Title: DAZAP1 (DAZ associated protein 1), Chlorocebus sabaeus [A0A0D9RI73]

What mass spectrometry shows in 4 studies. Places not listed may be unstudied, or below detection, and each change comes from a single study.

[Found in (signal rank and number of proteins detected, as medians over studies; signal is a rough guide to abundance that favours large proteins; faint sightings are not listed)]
COS-7 cells	no. 420 of 7900 (1 study)
Vero E6 cells	no. 2000 of 6100 (1 study)
Vero E6 cells (Chlorocebus sabaeus with Severe acute respiratory syndrome coronavirus 2)	no. 2000 of 4400 (3 studies, 740 to 2900)